# Sus scrofa DHCR7, 7-dehydrocholesterol reductase

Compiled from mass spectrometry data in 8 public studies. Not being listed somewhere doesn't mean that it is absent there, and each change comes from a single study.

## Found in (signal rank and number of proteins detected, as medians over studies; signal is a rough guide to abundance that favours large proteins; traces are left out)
- liver: #950 of 3700 (2 studies, 810 to 1100)
- pancreatic ductal organoids: #1500 of 8300 (1 study)
- stomach fundus: #950 of 2400 (1 study)
- duodenum: #1200 of 3500 (1 study)
- jejunum: #1500 of 3500 (1 study)
- cecum: #1600 of 3500 (1 study)
- anterior pituitary cells: #2300 of 6400 (1 study)
- stomach pylorus: #2000 of 3000 (1 study)
- pancreas: #3000 of 6500 (2 studies, 2700 to 3400)
- pituitary gland: #4200 of 6400 (1 study)